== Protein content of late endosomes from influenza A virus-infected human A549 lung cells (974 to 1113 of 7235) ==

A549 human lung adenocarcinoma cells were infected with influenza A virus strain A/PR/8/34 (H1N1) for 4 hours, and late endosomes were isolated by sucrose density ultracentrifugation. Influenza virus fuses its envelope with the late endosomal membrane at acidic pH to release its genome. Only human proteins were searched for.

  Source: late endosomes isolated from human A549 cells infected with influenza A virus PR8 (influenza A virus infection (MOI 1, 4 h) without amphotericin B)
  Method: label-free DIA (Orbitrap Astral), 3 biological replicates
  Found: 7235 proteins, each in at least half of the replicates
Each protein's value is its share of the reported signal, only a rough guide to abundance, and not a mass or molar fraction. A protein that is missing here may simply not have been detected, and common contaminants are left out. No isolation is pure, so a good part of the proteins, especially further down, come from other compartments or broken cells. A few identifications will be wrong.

Rank	Symbol	Name	Amount (%)	Known location
974	LRRC8A	Volume-regulated anion channel subunit LRRC8A	0.013	cell membrane and lysosome
975	PSMC3	26S proteasome regulatory subunit 6A	0.013	cytoplasm and nucleus
976	HMOX2	Heme oxygenase 2	0.013	microsome membrane and endoplasmic reticulum
977	PSMC4	26S proteasome regulatory subunit 6B	0.013	cytoplasm and nucleus
978	RNH1	Ribonuclease inhibitor	0.013	cytoplasm and nucleus
979	PFAS	Phosphoribosylformylglycinamidine synthase	0.013	cytoplasm
980	NOLC1	Nucleolar and coiled-body phosphoprotein 1	0.013	nucleus and nucleolus
981	RPL37A	Large ribosomal subunit protein eL43	0.013	cytoplasm
982	PKP1	Plakophilin-1	0.013	cell junction and desmosome
983	PPP2R1A	Serine/threonine-protein phosphatase 2A 65 kDa regulatory subunit A alpha isoform	0.013	cytoplasm and nucleus
984	C17orf75	Protein Njmu-R1	0.013	Golgi and cytoplasmic vesicle
985	ZZEF1	Zinc finger ZZ-type and EF-hand domain-containing protein 1	0.013	
986	HNRNPA3	Heterogeneous nuclear ribonucleoprotein A3	0.013	nucleus
987	SLC16A2	Monocarboxylate transporter 8	0.013	cell membrane and apical cell membrane
988	MAP7	Ensconsin	0.013	cytoplasm and perinuclear region
989	TGOLN2	Trans-Golgi network integral membrane protein 2	0.013	cell membrane and Golgi
990	STBD1	Starch-binding domain-containing protein 1	0.013	preautophagosomal structure membrane and endoplasmic reticulum
991	KTN1	Kinectin	0.013	endoplasmic reticulum
992	PLIN2	Perilipin-2	0.013	membrane and lipid droplet
993	NHERF2	Na(+)/H(+) exchange regulatory cofactor NHE-RF2	0.013	endomembrane system and nucleus
994	TXNL1	Thioredoxin-like protein 1	0.013	cytoplasm and nucleus
995	CACNA2D1	Voltage-dependent calcium channel subunit alpha-2/delta-1	0.013	membrane and cell membrane
996	FAF2	FAS-associated factor 2	0.013	cytoplasm and lipid droplet
997	MESD	LRP chaperone MESD	0.013	endoplasmic reticulum
998	SERPINB1	Leukocyte elastase inhibitor	0.013	secreted and cytoplasm
999	TMEM205	Transmembrane protein 205	0.013	membrane
1000	ADGRG6	Adhesion G-protein coupled receptor G6	0.013	cell membrane
1001	MEMO1	Protein MEMO1	0.012	
1002	TRIM16	Tripartite motif-containing protein 16	0.012	cytoplasm
1003	RHEB	GTP-binding protein Rheb	0.012	endomembrane system and lysosome
1004	PACSIN3	Protein kinase C and casein kinase substrate in neurons protein 3	0.012	cytoplasm and cell membrane
1005	PARP1	Poly [ADP-ribose] polymerase 1	0.012	chromosome and nucleus
1006	ZC3HAV1	Zinc finger CCCH-type antiviral protein 1	0.012	cytoplasm and nucleus
1007	SLC23A2	Solute carrier family 23 member 2	0.012	cell membrane
1008	LMNB2	Lamin-B2	0.012	nucleus
1009	CHMP4B	Charged multivesicular body protein 4b	0.012	cytoplasm and cytosol
1010	MKI67	Proliferation marker protein Ki-67	0.012	chromosome and nucleus
1011	ADGRE5	Adhesion G protein-coupled receptor E5	0.012	cell membrane and secreted
1012	NCOA4	Nuclear receptor coactivator 4	0.012	cytoplasmic vesicle and autophagosome
1013	SLC29A3	Equilibrative nucleoside transporter 3	0.012	lysosome and late endosome membrane
1014	VPS41	Vacuolar protein sorting-associated protein 41 homolog	0.012	endosome membrane and late endosome membrane
1015	RAB3A	Ras-related protein Rab-3A	0.012	cytoplasm and cytosol
1016	PSMB9	Proteasome subunit beta type-9	0.012	cytoplasm and nucleus
1017	PSMD7	26S proteasome non-ATPase regulatory subunit 7	0.012	
1018	DDX3X	ATP-dependent RNA helicase DDX3X	0.012	cell membrane and nucleus
1019	MBOAT7	Membrane-bound acylglycerophosphatidylinositol O-acyltransferase MBOAT7	0.012	endoplasmic reticulum
1020	RPS15	Small ribosomal subunit protein uS19	0.012	cytoplasm
1021	VPS39	Vam6/Vps39-like protein	0.012	cytoplasm and lysosome
1022	PSMB4	Proteasome subunit beta type-4	0.012	cytoplasm and nucleus
1023	ACOT7	Cytosolic acyl coenzyme A thioester hydrolase	0.012	cytoplasm and cytosol
1024	MYBPC1	Myosin-binding protein C, slow-type	0.012	
1025	PTGR1	Prostaglandin reductase 1	0.012	cytoplasm
1026	AUP1	Lipid droplet-regulating VLDL assembly factor AUP1	0.012	endoplasmic reticulum and lipid droplet
1027	CCPG1	Cell cycle progression protein 1	0.012	cytoplasmic granule membrane
1028	BORCS5	BLOC-1-related complex subunit 5	0.012	lysosome
1029	RAB4A	Ras-related protein Rab-4A	0.012	membrane and cytoplasm
1030	RPL38	Large ribosomal subunit protein eL38	0.012	cytoplasm
1031	PKP3	Plakophilin-3	0.012	nucleus and cell junction
1032	SLC26A11	Sodium-independent sulfate anion transporter	0.012	cell membrane and lysosome
1033	PTGS2	Prostaglandin G/H synthase 2	0.012	microsome membrane and endoplasmic reticulum
1034	SLC17A5	Sialin	0.012	basolateral cell membrane and cytoplasmic vesicle
1035	THEM6	Protein THEM6	0.012	secreted
1036	TRIM14	Tripartite motif-containing protein 14	0.012	mitochondrion and cytoplasmic vesicle
1037	HSPH1	Heat shock protein 105 kDa	0.012	cytoplasm
1038	MOGS	Mannosyl-oligosaccharide glucosidase	0.012	endoplasmic reticulum
1039	SIDT2	SID1 transmembrane family member 2	0.012	lysosome and cell membrane
1040	MYH4	Myosin-4	0.012	cytoplasm and myofibril
1041	AHSA1	Activator of 90 kDa heat shock protein ATPase homolog 1	0.012	cytoplasm and cytosol
1042	LRPPRC	Leucine-rich PPR motif-containing protein, mitochondrial	0.012	mitochondrion and nucleus
1043	MAP1B	Microtubule-associated protein 1B	0.012	cytoplasm and cytoskeleton
1044	MLEC	Malectin	0.012	endoplasmic reticulum
1045	RPL17	Large ribosomal subunit protein uL22	0.012	cytoplasm
1046	MYH2	Myosin-2	0.012	cytoplasm and myofibril
1047	GOT2	Aspartate aminotransferase, mitochondrial	0.012	mitochondrion and cell membrane
1048	SLC16A1	Monocarboxylate transporter 1	0.012	cell membrane and basolateral cell membrane
1049	PRKDC	DNA-dependent protein kinase catalytic subunit	0.012	nucleus and nucleolus
1050	PI4K2B	Phosphatidylinositol 4-kinase type 2-beta	0.012	cytoplasm and cytosol
1051	RPS11	Small ribosomal subunit protein uS17	0.012	cytoplasm and nucleus
1052	ARL5B	ADP-ribosylation factor-like protein 5B	0.012	
1053	LDAH	Lipid droplet-associated hydrolase	0.012	lipid droplet and endoplasmic reticulum
1054	IAH1	Isoamyl acetate-hydrolyzing esterase 1 homolog	0.012	
1055	ZDHHC20	Palmitoyltransferase ZDHHC20	0.012	Golgi and cell membrane
1056	GCLM	Glutamate--cysteine ligase regulatory subunit	0.012	
1057	CKAP5	Cytoskeleton-associated protein 5	0.012	cytoplasm and cytoskeleton
1058	FAM3C	Protein FAM3C	0.012	secreted and cytoplasmic vesicle
1059	RAB12	Ras-related protein Rab-12	0.012	recycling endosome membrane and lysosome
1060	GMPR2	GMP reductase 2	0.012	
1061	VPS16	Vacuolar protein sorting-associated protein 16 homolog	0.012	late endosome membrane and lysosome
1062	CKMT1A	Creatine kinase U-type, mitochondrial	0.012	mitochondrion
1063	SCAMP1	Secretory carrier-associated membrane protein 1	0.012	Golgi and recycling endosome membrane
1064	INPP5A	Inositol polyphosphate-5-phosphatase A	0.012	cell membrane and cell projection
1065	SLCO4A1	Solute carrier organic anion transporter family member 4A1	0.012	cell membrane
1066	NRP1	Neuropilin-1	0.012	secreted and mitochondrion
1067	UNC93B1	Protein unc-93 homolog B1	0.012	endoplasmic reticulum and endosome
1068	SAR1A	Small COPII coat GTPase SAR1A	0.012	endoplasmic reticulum and Golgi
1069	EHD1	EH domain-containing protein 1	0.012	recycling endosome membrane and early endosome membrane
1070	APRT	Adenine phosphoribosyltransferase	0.012	cytoplasm
1071	DHX9	ATP-dependent RNA helicase A	0.011	nucleus and nucleoplasm
1072	ERBIN	Erbin	0.011	cell junction and hemidesmosome
1073	EPHB4	Ephrin type-B receptor 4	0.011	cell membrane
1074	CHMP2A	Charged multivesicular body protein 2a	0.011	late endosome membrane and nucleus
1075	ATRN	Attractin	0.011	cell membrane and secreted
1076	PTPRA	Receptor-type tyrosine-protein phosphatase alpha	0.011	cell membrane and cell junction
1077	CYP51A1	Lanosterol 14-alpha demethylase	0.011	endoplasmic reticulum and microsome membrane
1078	PDE8A	High affinity cAMP-specific and IBMX-insensitive 3',5'-cyclic phosphodiesterase 8A	0.011	
1079	SLC27A2	Long-chain fatty acid transport protein 2	0.011	endoplasmic reticulum and peroxisome
1080	NRCAM	Neuronal cell adhesion molecule	0.011	cell membrane and cell projection
1081	VTA1	Vacuolar protein sorting-associated protein VTA1 homolog	0.011	cytoplasm and endosome membrane
1082	CANT1	Soluble calcium-activated nucleotidase 1	0.011	endoplasmic reticulum and Golgi
1083	SAR1B	Small COPII coat GTPase SAR1B	0.011	endoplasmic reticulum and Golgi
1084	IGF2R	Cation-independent mannose-6-phosphate receptor	0.011	Golgi and endosome membrane
1085	DDB1	DNA damage-binding protein 1	0.011	cytoplasm and nucleus
1086	PAICS	Bifunctional phosphoribosylaminoimidazole carboxylase/phosphoribosylaminoimidazole succinocarboxamide synthetase	0.011	
1087	ADGRG1	Adhesion G-protein coupled receptor G1	0.011	cell membrane and secreted
1088	ROCK2	Rho-associated protein kinase 2	0.011	cytoplasm and cell membrane
1089	RAB8B	Ras-related protein Rab-8B	0.011	cell membrane and cytoplasmic vesicle
1090	RPL32	Large ribosomal subunit protein eL32	0.011	cytoplasm
1091	TNFRSF10A	Tumor necrosis factor receptor superfamily member 10A	0.011	cell membrane and membrane raft
1092	KIF1B	Kinesin-like protein KIF1B	0.011	cytoplasm and cytoskeleton
1093	CARHSP1	Calcium-regulated heat-stable protein 1	0.011	cytoplasm and p-body
1094	IGSF8	Immunoglobulin superfamily member 8	0.011	cell membrane
1095	MYH7	Myosin-7	0.011	cytoplasm and myofibril
1096	IDE	Insulin-degrading enzyme	0.011	cytoplasm and cytosol
1097	MLPH	Melanophilin	0.011	cytoplasm
1098	SNX17	Sorting nexin-17	0.011	cytoplasm and early endosome
1099	TOR3A	Torsin-3A	0.011	cytoplasm and endoplasmic reticulum
1100	PSME2	Proteasome activator complex subunit 2	0.011	
1101	HSPA2	Heat shock-related 70 kDa protein 2	0.011	cytoplasm and cytoskeleton
1102	OSBPL1A	Oxysterol-binding protein-related protein 1	0.011	late endosome
1103	ARPC3	Actin-related protein 2/3 complex subunit 3	0.011	cytoplasm and cytoskeleton
1104	SLC5A6	Sodium-dependent multivitamin transporter	0.011	cell membrane and apical cell membrane
1105	TUBB3	Tubulin beta-3 chain	0.011	cytoplasm and cytoskeleton
1106	HPGD	15-hydroxyprostaglandin dehydrogenase [NAD(+)]	0.011	cytoplasm
1107	LTV1	Protein LTV1 homolog	0.011	cytoplasm
1108	SRPRA	Signal recognition particle receptor subunit alpha	0.011	endoplasmic reticulum
1109	ABI1	Abl interactor 1	0.011	cytoplasm and nucleus
1110	TMED4	Transmembrane emp24 domain-containing protein 4	0.011	endoplasmic reticulum
1111	SNX11	Sorting nexin-11	0.011	cell membrane and endosome
1112	CSNK2B	Casein kinase II subunit beta	0.011	nucleus
1113	DTD1	D-aminoacyl-tRNA deacylase 1	0.011	nucleus and cytoplasm